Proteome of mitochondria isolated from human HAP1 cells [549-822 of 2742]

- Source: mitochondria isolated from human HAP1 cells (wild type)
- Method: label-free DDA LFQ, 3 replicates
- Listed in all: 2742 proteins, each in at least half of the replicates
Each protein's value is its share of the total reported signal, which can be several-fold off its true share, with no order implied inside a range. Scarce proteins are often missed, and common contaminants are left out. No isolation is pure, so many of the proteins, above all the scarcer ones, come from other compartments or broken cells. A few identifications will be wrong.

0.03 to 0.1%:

| symbol | accession | annotated in |
| --- | --- | --- |
| AASS | Q9UDR5 | mitochondrion |
| ABCD3 | P28288 | peroxisome |
| AHCY | P23526 | cytoplasm and melanosome |
| ARL8B | Q9NVJ2 | late endosome membrane and lysosome |
| CAND1 | Q86VP6 | cytoplasm and nucleus |
| CARS2 | Q9HA77 | mitochondrion |
| CHCHD6 | Q9BRQ6 | mitochondrion |
| CKB | P12277 | cytoplasm and cytosol |
| CMC1 | Q7Z7K0 | mitochondrion |
| COA6 | Q5JTJ3 | mitochondrion |
| DDX6 | P26196 | cytoplasm and p-body |
| DHTKD1 | Q96HY7 | mitochondrion |
| FDXR | P22570 | mitochondrion |
| FLNA | P21333 | cytoplasm and cell cortex |
| FOXRED1 | Q96CU9 | mitochondrion |
| GNAI3 | P08754 | cytoplasm and cell membrane |
| GNG12 | Q9UBI6 | cell membrane |
| HDHD5 | Q9BXW7 |  |
| HSPA1B/HSPA1A | P0DMV9 | cytoplasm and cytoskeleton |
| MESD | Q14696 | endoplasmic reticulum |
| MMUT | P22033 | mitochondrion and cytoplasm |
| MRPL16 | Q9NX20 | mitochondrion |
| MRPL27 | Q9P0M9 | mitochondrion |
| MRPL47 | Q9HD33 | mitochondrion |
| MRPS14 | O60783 | mitochondrion |
| MRPS24 | Q96EL2 | mitochondrion |
| MRPS26 | Q9BYN8 | mitochondrion |
| MRPS9 | P82933 | mitochondrion |
| MTDH | Q86UE4 | endoplasmic reticulum and nucleus |
| MTPAP | Q9NVV4 | cytoplasm and mitochondrion |
| NARS2 | Q96I59 | mitochondrion |
| NDUFS5 | O43920 | mitochondrion |
| NDUFS8 | O00217 | mitochondrion |
| NFS1 | Q9Y697 | mitochondrion and cytoplasm |
| PFN1 | P07737 | cytoplasm and cytoskeleton |
| PPP1CC | P36873 | cytoplasm and nucleus |
| PYCR2 | Q96C36 | cytoplasm and mitochondrion |
| RCC1L | Q96I51 | mitochondrion |
| RPL32 | P62910 | cytoplasm |
| SEC11A | P67812 | endoplasmic reticulum |
| SEPTIN11 | Q9NVA2 | cytoplasm and cytoskeleton |
| TIMM17A | Q99595 | mitochondrion |
| TIMMDC1 | Q9NPL8 | mitochondrion |
| TKT | P29401 |  |
| TMED2 | Q15363 | cytoplasmic vesicle membrane and cytoplasmic vesicle |
| TMSB4X | P62328 | cytoplasm and cytoskeleton |
| TOP2A | P11388 | cytoplasm and nucleus |
| TPM3 | A0A087WWU8 |  |
| UQCC1 | Q9NVA1 | mitochondrion and cytoplasmic vesicle |
| XPNPEP3 | Q9NQH7 | mitochondrion and cytoplasm |
| XRCC6 | P12956 | nucleus and chromosome |
| YWHAQ | P27348 | cytoplasm |

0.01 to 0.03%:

| gene | protein id | annotated in |
| --- | --- | --- |
| ABCB10 | Q9NRK6 | mitochondrion |
| ACAA1 | P09110 | peroxisome |
| ACADSB | P45954 | mitochondrion |
| ACADVL | P49748 | mitochondrion |
| ACSL1 | P33121 | mitochondrion and peroxisome |
| AKAP1 | Q92667 | mitochondrion |
| ALDH4A1 | P30038 | mitochondrion |
| ALDH6A1 | Q02252 | mitochondrion |
| ALDH7A1 | P49419 | cytoplasm and cytosol |
| ALDH9A1 | P49189 | cytoplasm and cytosol |
| ALYREF | Q86V81 | nucleus and cytoplasm |
| ARF1/ARF3 | P84077 | Golgi and synapse |
| ARMCX3 | Q9UH62 | mitochondrion and cytoplasm |
| ATPAF1 | Q5TC12 | mitochondrion |
| B2M | P61769 | secreted and cell surface |
| BAK1 | Q16611 | mitochondrion |
| BAX | Q07812 | mitochondrion and cytoplasm |
| BCKDHA | P12694 | mitochondrion |
| BCL2L13 | Q9BXK5 | mitochondrion and nucleus |
| BCS1L | Q9Y276 | mitochondrion |
| CAT | P04040 | peroxisome |
| CCDC47 | Q96A33 | endoplasmic reticulum and rough endoplasmic reticulum membrane |
| CCT4 | P50991 | cytoplasm and melanosome |
| CCT6A | P40227 | cytoplasm |
| CCT7 | Q99832 | cytoplasm |
| CD276 | Q5ZPR3 | membrane |
| CDC42 | P60953 | cell membrane and cytoplasm |
| CERS2 | Q96G23 | endoplasmic reticulum |
| CLTC | Q00610 | cytoplasmic vesicle membrane and membrane |
| CNP | P09543 | membrane and melanosome |
| CNPY2 | F8VXJ7 |  |
| COMTD1 | Q86VU5 | membrane |
| COX20 | Q5RI15 | mitochondrion |
| COX6C | P09669 | mitochondrion |
| CPOX | P36551 | mitochondrion |
| CPVL | Q9H3G5 |  |
| CTNNA1 | P35221 | cytoplasm and cytoskeleton |
| CTNNB1 | P35222 | cytoplasm and nucleus |
| CTNND1 | O60716 | cell junction and adherens junction |
| CYP51A1 | Q16850 | endoplasmic reticulum and microsome membrane |
| DARS1 | P14868 | cytoplasm and cytosol |
| DDRGK1 | Q96HY6 | endoplasmic reticulum |
| DDX21 | Q9NR30 | nucleus and nucleolus |
| DDX5 | P17844 | nucleus and nucleolus |
| DHCR24 | Q15392 | endoplasmic reticulum and Golgi |
| DHODH | Q02127 | mitochondrion |
| DNAJB11 | Q9UBS4 | endoplasmic reticulum |
| DNAJC9 | Q8WXX5 | nucleus and cytoplasm |
| EARS2 | Q5JPH6 | mitochondrion |
| ECI2 | O75521 | mitochondrion and peroxisome |
| ECSIT | Q9BQ95 | cytoplasm and nucleus |
| EDF1 | O60869 | cytoplasm and nucleus |
| EMC1 | Q8N766 | endoplasmic reticulum |
| EMC2 | Q15006 | endoplasmic reticulum |
| EMD | P50402 | nucleus |
| EPB41 | P11171 | cytoplasm and cytoskeleton |
| ERAL1 | O75616 | mitochondrion |
| FAHD1 | Q6P587 | mitochondrion and cytoplasm |
| FDPS | P14324 | cytoplasm |
| FECH | P22830 | mitochondrion |
| FEN1 | P39748 | nucleus and nucleolus |
| FIS1 | Q9Y3D6 | mitochondrion and peroxisome |
| FLOT1 | O75955 | cell membrane and endosome |
| FLOT2 | Q14254 | cell membrane and membrane |
| FUNDC2 | Q9BWH2 | mitochondrion and nucleus |
| FUS | P35637 | nucleus |
| FXN | Q16595 | mitochondrion and cytoplasm |
| GADD45GIP1 | Q8TAE8 | mitochondrion and nucleus |
| GDAP1 | Q8TB36 | mitochondrion and cytoplasm |
| GK3/GK | Q14409 | mitochondrion and cytoplasm |
| GNB2 | P62879 | cytoplasm and perinuclear region |
| GNG10 | P50151 | cell membrane |
| GNS | P15586 | lysosome |
| GRHPR | Q9UBQ7 |  |
| HAX1 | O00165 | mitochondrion and endoplasmic reticulum |
| HDLBP | Q00341 | cytoplasm and nucleus |
| HEXB | P07686 | lysosome and cytoplasmic vesicle |
| HMOX2 | P30519 | microsome membrane and endoplasmic reticulum |
| HNRNPA0 | Q13151 | nucleus |
| HNRNPAB | Q99729 | nucleus and cytoplasm |
| HSD17B11 | Q8NBQ5 | endoplasmic reticulum and lipid droplet |
| IKBIP | Q70UQ0 | endoplasmic reticulum |
| ILF2 | Q12905 | nucleus and nucleolus |
| IQGAP1 | P46940 | cell membrane and nucleus |
| ITGB1 | P05556 | cell membrane and cell projection |
| IVD | P26440 | mitochondrion |
| KARS1 | Q15046 | cytoplasm and cytosol |
| KGD4 | P82909 | mitochondrion |
| KIF23 | Q02241 | nucleus and cytoplasm |
| KPNB1 | Q14974 | cytoplasm and nucleus |
| KTN1 | Q86UP2 | endoplasmic reticulum |
| LAMTOR2 | Q9Y2Q5 | late endosome membrane and lysosome |
| LAMTOR3 | Q9UHA4 | late endosome membrane |
| LBR | Q14739 | nucleus and endoplasmic reticulum |
| LMNA | P02545 | nucleus and nucleoplasm |
| LMNB1 | P20700 | nucleus |
| LSS | P48449 | endoplasmic reticulum |
| LYRM4 | Q9HD34 | mitochondrion and nucleus |
| MAP1B | P46821 | cytoplasm and cytoskeleton |
| MAP4 | P27816 | cytoplasm and cytoskeleton |
| MARCHF5 | Q9NX47 | mitochondrion and endoplasmic reticulum |
| MCAT | Q8IVS2 | mitochondrion |
| MCCC2 | Q9HCC0 | mitochondrion |
| MGME1 | Q9BQP7 | mitochondrion |
| MICU2 | Q8IYU8 | mitochondrion |
| MKKS | Q9HB66 |  |
| MLEC | Q14165 | endoplasmic reticulum |
| MPST | P25325 | cytoplasm and mitochondrion |
| MRPL18 | Q9H0U6 | mitochondrion |
| MRPL20 | Q9BYC9 | mitochondrion |
| MRPL28 | Q13084 | mitochondrion |
| MRPL42 | Q9Y6G3 | mitochondrion |
| MRPL44 | Q9H9J2 | mitochondrion |
| MRPL48 | Q96GC5 | mitochondrion |
| MRPL52 | Q86TS9 | mitochondrion |
| MRPL53 | Q96EL3 | mitochondrion |
| MRPL55 | Q7Z7F7 | mitochondrion |
| MRPL58 | Q14197 | mitochondrion |
| MRPS11 | P82912 | mitochondrion |
| MRPS15 | P82914 | mitochondrion |
| MRPS21 | P82921 | mitochondrion |
| MRPS30 | Q9NP92 | mitochondrion |
| MRPS5 | P82675 | mitochondrion |
| MSN | P26038 | cell membrane and cytoplasm |
| MT-ND5 | P03915 | mitochondrion |
| NAP1L1 | P55209 | nucleus and melanosome |
| NDUFA12 | Q9UI09 | mitochondrion |
| NDUFA2 | O43678 | mitochondrion |
| NDUFAF1 | Q9Y375 | mitochondrion |
| NDUFB8 | O95169 | mitochondrion |
| NDUFC1 | O43677 | mitochondrion |
| NDUFV1 | P49821 | mitochondrion |
| NONO | Q15233 | nucleus and nucleolus |
| NUDT4B/NUDT4 | A0A024RBG1 | cytoplasm |
| P3H3 | Q8IVL6 | endoplasmic reticulum |
| PABPC1 | P11940 | cytoplasm and stress granule |
| PAICS | P22234 |  |
| PARK7 | Q99497 | cell membrane and cytoplasm |
| PCBP2 | Q15366 | nucleus and cytoplasm |
| PCK2 | Q16822 | mitochondrion |
| PDHX | O00330 | mitochondrion |
| PEX14 | O75381 | peroxisome |
| PGAM1 | P18669 |  |
| PLOD1 | Q02809 | rough endoplasmic reticulum membrane |
| PLOD3 | O60568 | rough endoplasmic reticulum and endoplasmic reticulum |
| POLRMT | O00411 | mitochondrion |
| PPP2R1A | P30153 | cytoplasm and nucleus |
| PRKDC | P78527 | nucleus and nucleolus |
| PRODH | O43272 | mitochondrion |
| PRORP | O15091 | mitochondrion |
| PSMB2 | P49721 | cytoplasm and nucleus |
| PTBP1 | P26599 | nucleus |
| RAB13 | P51153 | cell membrane and cytoplasmic vesicle membrane |
| RAB14 | P61106 | recycling endosome and early endosome membrane |
| RAB8A | P61006 | cell membrane and Golgi |
| RACGAP1 | Q9H0H5 | nucleus and cytoplasm |
| RBBP7 | Q16576 | nucleus |
| RBM3 | P98179 | nucleus and cytoplasm |
| RBMX/RBMXL1 | P38159 | nucleus |
| RCN1 | Q15293 | endoplasmic reticulum |
| RDH11 | Q8TC12 | endoplasmic reticulum |
| RER1 | O15258 | Golgi |
| RHOA/RHOC | P61586 | cell membrane and cytoplasm |
| ROMO1 | P60602 | mitochondrion |
| RPL14 | P50914 | cytoplasm |
| RPL18A | Q02543 | cytoplasm |
| RPL21 | P46778 | cytoplasm and cytosol |
| RPL26L1/RPL26 | Q9UNX3 |  |
| RPL30 | P62888 | cytoplasm |
| RPL35 | P42766 | cytoplasm |
| RPLP1 | P05386 |  |
| RPS17 | P08708 | cytoplasm and nucleus |
| RPS23 | P62266 | cytoplasm and cytosol |
| RPS5 | P46782 | cytoplasm and nucleus |
| SCO1 | O75880 | mitochondrion |
| SCO2 | O43819 | mitochondrion |
| SEC63 | Q9UGP8 | endoplasmic reticulum |
| SFPQ | P23246 | nucleus and cytoplasm |
| SFXN4 | Q6P4A7 | mitochondrion |
| SLC25A12 | O75746 | mitochondrion |
| SLC25A4 | P12235 | mitochondrion and membrane |
| SLC2A1 | P11166 | cell membrane and melanosome |
| SLC38A1 | Q9H2H9 | cell membrane |
| SLC39A14 | Q15043 | cell membrane and apical cell membrane |
| SLC7A3 | Q8WY07 | cell membrane |
| SMIM12 | Q96EX1 | membrane |
| SMIM20 | Q8N5G0 | mitochondrion and secreted |
| SNAP23 | O00161 | cell membrane and synapse |
| SPCS2 | Q15005 | endoplasmic reticulum |
| SPCS3 | P61009 | endoplasmic reticulum |
| SPTBN2 | O15020 | cytoplasm and cytoskeleton |
| SPTLC1 | O15269 | endoplasmic reticulum |
| SRPRA | P08240 | endoplasmic reticulum |
| SRSF3 | P84103 | nucleus and cytoplasm |
| SSB | P05455 | nucleus |
| SSR1 | P43307 | endoplasmic reticulum |
| STOM | P27105 | cell membrane and cytoplasm |
| STT3B | Q8TCJ2 | endoplasmic reticulum |
| SURF1 | Q15526 | mitochondrion |
| SURF4 | O15260 | endoplasmic reticulum and Golgi |
| SYNJ2BP | P57105 | mitochondrion |
| TCP1 | P17987 | cytoplasm and cytosol |
| TFB2M | Q9H5Q4 | mitochondrion |
| TIMM21 | Q9BVV7 | mitochondrion |
| TIMM29 | Q9BSF4 | mitochondrion |
| TMED10 | P49755 | endoplasmic reticulum and Golgi |
| TMED9 | Q9BVK6 | endoplasmic reticulum and Golgi |
| TMEM11 | P17152 | mitochondrion |
| TMEM126A | Q9H061 | mitochondrion |
| TMEM205 | Q6UW68 | membrane |
| TMX2 | Q9Y320 | endoplasmic reticulum and mitochondrion |
| TRABD | Q9H4I3 |  |
| TST | Q16762 | mitochondrion |
| TTC19 | Q6DKK2 | mitochondrion |
| TUBB8 | Q3ZCM7 | cytoplasm and cytoskeleton |
| TXNDC12 | O95881 | endoplasmic reticulum |
| UCHL1 | P09936 | cytoplasm and endoplasmic reticulum |
| UQCRH | P07919 | mitochondrion |
| UQCRQ | O14949 | mitochondrion |
| VAMP2 | P63027 | cytoplasmic vesicle and secretory vesicle |
| WIZ | O95785 | nucleus |
| YWHAG | P61981 | cytoplasm and cytosol |